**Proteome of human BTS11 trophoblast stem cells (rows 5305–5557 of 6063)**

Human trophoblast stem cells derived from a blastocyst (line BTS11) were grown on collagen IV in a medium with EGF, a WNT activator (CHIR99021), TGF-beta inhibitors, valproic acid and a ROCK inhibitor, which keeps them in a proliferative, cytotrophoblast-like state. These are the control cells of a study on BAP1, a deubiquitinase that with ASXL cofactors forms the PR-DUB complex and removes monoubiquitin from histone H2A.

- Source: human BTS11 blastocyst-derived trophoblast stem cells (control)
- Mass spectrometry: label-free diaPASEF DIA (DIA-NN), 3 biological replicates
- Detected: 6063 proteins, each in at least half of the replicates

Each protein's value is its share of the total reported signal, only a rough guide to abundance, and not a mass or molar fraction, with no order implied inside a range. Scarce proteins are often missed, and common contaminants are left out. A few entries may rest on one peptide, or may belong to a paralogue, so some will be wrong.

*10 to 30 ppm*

| gene name | protein |
| --- | --- |
| ABHD5 | 1-acylglycerol-3-phosphate O-acyltransferase ABHD5 |
| ABHD6 | Monoacylglycerol lipase ABHD6 |
| AFTPH | Aftiphilin |
| AKAP1 | A-kinase anchor protein 1, mitochondrial |
| AMOT/AMOTL1 | Angiomotin |
| AMT | Aminomethyltransferase, mitochondrial |
| ANAPC10 | Anaphase-promoting complex subunit 10 |
| AP4E1 | AP-4 complex subunit epsilon-1 |
| APOL2 | Apolipoprotein L2 |
| ARHGAP10 | Rho GTPase-activating protein 10 |
| ARHGEF18 | Rho guanine nucleotide exchange factor 18 |
| ASDURF | ASNSD1 upstream open reading frame protein |
| ATAD2 | ATPase family AAA domain-containing protein 2 |
| ATG2B | Autophagy-related protein 2 homolog B |
| ATP13A3 | Polyamine-transporting ATPase 13A3 |
| ATP6V0A2 | V-type proton ATPase 116 kDa subunit a 2 |
| ATR | Serine/threonine-protein kinase ATR |
| BRDT | Bromodomain testis-specific protein |
| BTAF1 | TATA-binding protein-associated factor 172 |
| C15orf40 | UPF0235 protein C15orf40 |
| C18orf32 | UPF0729 protein C18orf32 |
| C1orf198 | Uncharacterized protein C1orf198 |
| CACTIN | Splicing factor Cactin |
| CARMIL2 | Capping protein, Arp2/3 and myosin-I linker protein 2 |
| CASP2 | Caspase-2 |
| CCNDBP1 | Cyclin-D1-binding protein 1 |
| CDC40 | Pre-mRNA-processing factor 17 |
| CEP55 | Centrosomal protein of 55 kDa |
| CHCHD6 | MICOS complex subunit MIC25 |
| CHD9/CHD6/CHD8/… | Chromodomain-helicase-DNA-binding protein 9 |
| CMTM6 | CKLF-like MARVEL transmembrane domain-containing protein 6 |
| CRIM1 | Cysteine-rich motor neuron 1 protein |
| CTDSPL | CTD small phosphatase-like protein |
| CTDSPL2 | CTD small phosphatase-like protein 2 |
| DGCR8 | Microprocessor complex subunit DGCR8 |
| DGLUCY | D-glutamate cyclase, mitochondrial |
| DHX35 | Probable ATP-dependent RNA helicase DHX35 |
| DUSP9 | Dual specificity protein phosphatase 9 |
| EDRF1 | Erythroid differentiation-related factor 1 |
| EFNB1 | Ephrin-B1 |
| EHD3 | EH domain-containing protein 3 |
| EIF1AD | Probable RNA-binding protein EIF1AD |
| EML3 | Echinoderm microtubule-associated protein-like 3 |
| EPN3/EPN1 | Epsin-3 |
| ERCC5 | DNA excision repair protein ERCC-5 |
| FAM110A | Protein FAM110A |
| FAM3A | Protein FAM3A |
| FBXO3 | F-box only protein 3 |
| FBXO6 | F-box only protein 6 |
| FERMT1 | Fermitin family homolog 1 |
| FLCN | Folliculin |
| GALNS | N-acetylgalactosamine-6-sulfatase |
| GDAP1 | Ganglioside-induced differentiation-associated protein 1 |
| GDAP2 | Ganglioside-induced differentiation-associated protein 2 |
| GGA2 | ADP-ribosylation factor-binding protein GGA2 |
| GGT7 | Glutathione hydrolase 7 |
| GLTP | Glycolipid transfer protein |
| GTF2H3 | General transcription factor IIH subunit 3 |
| GUSB | Beta-glucuronidase |
| GXYLT1 | Glucoside xylosyltransferase 1 |
| HEATR5A | HEAT repeat-containing protein 5A |
| HLA-G | HLA class I histocompatibility antigen, alpha chain G |
| INTS6 | Integrator complex subunit 6 |
| JPH2 | Junctophilin-2 |
| KIF3A | Kinesin-like protein KIF3A |
| KIF4A/KIF4B | Chromosome-associated kinesin KIF4A |
| KIFAP3 | Kinesin-associated protein 3 |
| LCMT2 | tRNA wybutosine-synthesizing protein 4 |
| LMO7 | LIM domain only protein 7 |
| MAGED4/MAGED1 | Melanoma-associated antigen D4 |
| MALT1 | Mucosa-associated lymphoid tissue lymphoma translocation protein 1 |
| MAP7D2 | MAP7 domain-containing protein 2 |
| MAPT | Microtubule-associated protein tau |
| MED29 | Mediator of RNA polymerase II transcription subunit 29 |
| MEN1 | Menin |
| MIDEAS | Mitotic deacetylase-associated SANT domain protein |
| MKNK1 | MAP kinase-interacting serine/threonine-protein kinase 1 |
| MLYCD | Malonyl-CoA decarboxylase, mitochondrial |
| MOSPD2 | Motile sperm domain-containing protein 2 |
| MPP2/PALS2 | MAGUK p55 subfamily member 2 |
| MRM1 | rRNA methyltransferase 1, mitochondrial |
| MRS2 | Magnesium transporter MRS2 homolog, mitochondrial |
| MT-CO3 | Cytochrome c oxidase subunit 3 |
| MTERF3 | Transcription termination factor 3, mitochondrial |
| MZT2B/MZT2A | Mitotic-spindle organizing protein 2B |
| N4BP1 | NEDD4-binding protein 1 |
| NDEL1/NDE1 | Nuclear distribution protein nudE-like 1 |
| NECTIN3 | Nectin-3 |
| NEDD4L | E3 ubiquitin-protein ligase NEDD4-like |
| NOL8 | Nucleolar protein 8 |
| NSRP1 | Nuclear speckle splicing regulatory protein 1 |
| NUDT11 | Diphosphoinositol polyphosphate phosphohydrolase 3-beta |
| OTUB2 | Ubiquitin thioesterase OTUB2 |
| PARP2 | Poly [ADP-ribose] polymerase 2 |
| PDSS2 | All trans-polyprenyl-diphosphate synthase PDSS2 |
| PDXP | Chronophin |
| PHF8 | Histone lysine demethylase PHF8 |
| PKD2 | Polycystin-2 |
| POLR3D | DNA-directed RNA polymerase III subunit RPC4 |
| PPP1R12C | Protein phosphatase 1 regulatory subunit 12C |
| PRMT9 | Protein arginine N-methyltransferase 9 |
| PRNP | Major prion protein |
| PRPF18 | Pre-mRNA-splicing factor 18 |
| PRPF39 | Pre-mRNA-processing factor 39 |
| PSMG3 | Proteasome assembly chaperone 3 |
| PTPN21 | Tyrosine-protein phosphatase non-receptor type 21 |
| RBBP6 | E3 ubiquitin-protein ligase RBBP6 |
| REEP2/REEP1 | Receptor expression-enhancing protein 2 |
| RICTOR | Rapamycin-insensitive companion of mTOR |
| RING1 | E3 ubiquitin-protein ligase RING1 |
| RLIG1 | RNA ligase 1 |
| RNF138 | E3 ubiquitin-protein ligase RNF138 |
| ROR2 | Tyrosine-protein kinase transmembrane receptor ROR2 |
| SCAF1 | Splicing factor, arginine/serine-rich 19 |
| SCARA3 | Scavenger receptor class A member 3 |
| SDHAF3 | Succinate dehydrogenase assembly factor 3, mitochondrial |
| SH2D3A | SH2 domain-containing protein 3A |
| SIDT2 | SID1 transmembrane family member 2 |
| SIRT1 | NAD-dependent protein deacetylase sirtuin-1 |
| SLC19A3 | Thiamine transporter 2 |
| SLC30A5 | Proton-coupled zinc antiporter SLC30A5 |
| SLC30A9 | Proton-coupled zinc antiporter SLC30A9, mitochondrial |
| SLC35A2 | UDP-galactose translocator |
| SLC39A4 | Zinc transporter ZIP4 |
| SLC46A1 | Proton-coupled folate transporter |
| SMG9 | Nonsense-mediated mRNA decay factor SMG9 |
| SMTN | Smoothelin |
| SNX29 | Sorting nexin-29 |
| SPG7 | Mitochondrial inner membrane m-AAA protease component paraplegin |
| SS18 | Protein SSXT |
| STON2 | Stonin-2 |
| STXBP4 | Syntaxin-binding protein 4 |
| SULT1A1/SULT1A2 | Sulfotransferase 1A1 |
| SURF2 | Surfeit locus protein 2 |
| TAF2 | Transcription initiation factor TFIID subunit 2 |
| TAF4 | Transcription initiation factor TFIID subunit 4 |
| TANC1 | Protein TANC1 |
| TCEAL4/TCEAL2 | Transcription elongation factor A protein-like 4 |
| TENT4B | Terminal nucleotidyltransferase 4B |
| TMEM161A | Transmembrane protein 161A |
| TMEM69 | Transmembrane protein 69 |
| TRADD | Tumor necrosis factor receptor type 1-associated DEATH domain protein |
| TTC5 | Tetratricopeptide repeat protein 5 |
| UBE2G2 | Ubiquitin-conjugating enzyme E2 G2 |
| UBE2J2 | Ubiquitin-conjugating enzyme E2 J2 |
| USE1 | Vesicle transport protein USE1 |
| UXT | Protein UXT |
| VAMP3 | Vesicle-associated membrane protein 3 |
| VANGL1 | Vang-like protein 1 |
| VPS26C | Vacuolar protein sorting-associated protein 26C |
| WDR37 | WD repeat-containing protein 37 |
| XXYLT1 | Xyloside xylosyltransferase 1 |
| XYLB | Xylulose kinase |
| YPEL5 | Protein yippee-like 5 |
| ZFC3H1 | Zinc finger C3H1 domain-containing protein |
| ZNF592 | Zinc finger protein 592 |

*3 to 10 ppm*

| gene name | description |
| --- | --- |
| ACTMAP | Actin maturation protease |
| AGFG2 | Arf-GAP domain and FG repeat-containing protein 2 |
| AGPAT4 | 1-acyl-sn-glycerol-3-phosphate acyltransferase delta |
| ARHGAP35 | Rho GTPase-activating protein 35 |
| ARL4C | ADP-ribosylation factor-like protein 4C |
| ARVCF | Splicing regulator ARVCF |
| ATN1 | Atrophin-1 |
| AVEN | Cell death regulator Aven |
| BANP | Protein BANP |
| BUB1 | Mitotic checkpoint serine/threonine-protein kinase BUB1 |
| BUD13 | BUD13 homolog |
| C19orf12 | Protein C19orf12 |
| CALCOCO2 | Calcium-binding and coiled-coil domain-containing protein 2 |
| CENPC | Centromere protein C |
| CKAP2 | Cytoskeleton-associated protein 2 |
| CLCN3/CLCN4/CLCN5 | H(+)/Cl(-) exchange transporter 3 |
| CLDN7 | Claudin-7 |
| COX16 | Cytochrome c oxidase assembly protein COX16 homolog, mitochondrial |
| CYB561 | Transmembrane ascorbate-dependent reductase CYB561 |
| DCP2 | m7GpppN-mRNA hydrolase |
| DIP2C | Disco-interacting protein 2 homolog C |
| DYNLL2 | Dynein light chain 2, cytoplasmic |
| EMB | Embigin |
| ERI3 | ERI1 exoribonuclease 3 |
| EVI5 | Ecotropic viral integration site 5 protein homolog |
| FAM193A | Protein FAM193A |
| FAM83D | Protein FAM83D |
| FOXO4/FOXO1/FOXO6 | Forkhead box protein O4 |
| GATA1/GATA2 | Erythroid transcription factor |
| GPRC5C | G-protein coupled receptor family C group 5 member C |
| GRK6 | G protein-coupled receptor kinase 6 |
| GSTCD | Glutathione S-transferase C-terminal domain-containing protein |
| HELZ | Probable helicase with zinc finger domain |
| INPP5B | Type II inositol 1,4,5-trisphosphate 5-phosphatase |
| IRF2BP2 | Interferon regulatory factor 2-binding protein 2 |
| IRS1 | Insulin receptor substrate 1 |
| JSRP1 | Junctional sarcoplasmic reticulum protein 1 |
| KCMF1 | E3 ubiquitin-protein ligase KCMF1 |
| KCTD5 | BTB/POZ domain-containing protein KCTD5 |
| KCTD9 | BTB/POZ domain-containing protein KCTD9 |
| KDM5C/KDM5D | Lysine-specific demethylase 5C |
| LEMD3 | Inner nuclear membrane protein Man1 |
| LPIN1 | Phosphatidate phosphatase LPIN1 |
| MAPRE2/MAPRE3 | Microtubule-associated protein RP/EB family member 2 |
| MARCKS | Myristoylated alanine-rich C-kinase substrate |
| MED16 | Mediator of RNA polymerase II transcription subunit 16 |
| MED27 | Mediator of RNA polymerase II transcription subunit 27 |
| MED28 | Mediator of RNA polymerase II transcription subunit 28 |
| METTL17 | Ribosome assembly protein METTL17, mitochondrial |
| MICAL3 | [F-actin]-monooxygenase MICAL3 |
| MRM2 | rRNA methyltransferase 2, mitochondrial |
| MSI1 | RNA-binding protein Musashi homolog 1 |
| MYO5A | Unconventional myosin-Va |
| NAF1 | H/ACA ribonucleoprotein complex non-core subunit NAF1 |
| NCBP2AS2 | Protein NCBP2AS2 |
| NDOR1 | NADPH-dependent diflavin oxidoreductase 1 |
| NQO2 | Ribosyldihydronicotinamide dehydrogenase [quinone] |
| NUDT15 | Nucleotide triphosphate diphosphatase NUDT15 |
| PHAF1 | Phagosome assembly factor 1 |
| PHLDB3 | Pleckstrin homology-like domain family B member 3 |
| PIEZO1 | Piezo-type mechanosensitive ion channel component 1 |
| PLEKHG3 | Pleckstrin homology domain-containing family G member 3 |
| POP7 | Ribonuclease P protein subunit p20 |
| PPP2R3A | Serine/threonine-protein phosphatase 2A regulatory subunit B'' subunit alpha |
| PTDSS1 | Phosphatidylserine synthase 1 |
| PTGFRN | Prostaglandin F2 receptor negative regulator |
| PTK2B | Protein-tyrosine kinase 2-beta |
| PYGO2 | Pygopus homolog 2 |
| RAD17 | Cell cycle checkpoint protein RAD17 |
| RAD51C | DNA repair protein RAD51 homolog 3 |
| RAPGEF1 | Rap guanine nucleotide exchange factor 1 |
| RASSF8 | Ras association domain-containing protein 8 |
| RBSN | Rabenosyn-5 |
| REL | Proto-oncogene c-Rel |
| RILPL1 | RILP-like protein 1 |
| RIMOC1 | RAB7A-interacting MON1-CCZ1 complex subunit 1 |
| RIPOR1 | Rho family-interacting cell polarization regulator 1 |
| RPRD2 | Regulation of nuclear pre-mRNA domain-containing protein 2 |
| RRP36 | Ribosomal RNA processing protein 36 homolog |
| SCAF8 | SR-related and CTD-associated factor 8 |
| SDE2 | Splicing regulator SDE2 |
| SETD1A | Histone-lysine N-methyltransferase SETD1A |
| SIPA1L1 | Signal-induced proliferation-associated 1-like protein 1 |
| SKAP2 | Src kinase-associated phosphoprotein 2 |
| SLC22A11 | Solute carrier family 22 member 11 |
| TDP1 | Tyrosyl-DNA phosphodiesterase 1 |
| TMEM128 | Transmembrane protein 128 |
| TMEM237 | Transmembrane protein 237 |
| TMEM254 | Transmembrane protein 254 |
| TRIM27 | Zinc finger protein RFP |
| TSEN34 | tRNA-splicing endonuclease subunit Sen34 |
| UBQLN1 | Ubiquilin-1 |
| USF2 | Upstream stimulatory factor 2 |
| VPS37C | Vacuolar protein sorting-associated protein 37C |
| ZMIZ1 | Zinc finger MIZ domain-containing protein 1 |
| ZMYM3 | Zinc finger MYM-type protein 3 |
| ZYG11B | Protein zyg-11 homolog B |